# Glutamate/aspartate Periplasmic binding protein (ybeJ), Escherichia coli

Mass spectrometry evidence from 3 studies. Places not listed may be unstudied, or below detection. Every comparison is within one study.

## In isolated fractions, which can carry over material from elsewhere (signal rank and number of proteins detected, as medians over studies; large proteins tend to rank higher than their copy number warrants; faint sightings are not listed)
- colony biofilm, outer membrane and extracellular matrix: rank 59 of 610 (1 study)

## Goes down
- aerobic vs anaerobic growth, wild type — uropathogenic Escherichia coli CFT073 cells grown in MOPS glucose minimal medium — 1.5-fold (n=3)
- miaA deletion vs wild type — extraintestinal pathogenic Escherichia coli strain UTI89 grown in LB to mid-log phase — 1.8-fold (n=3)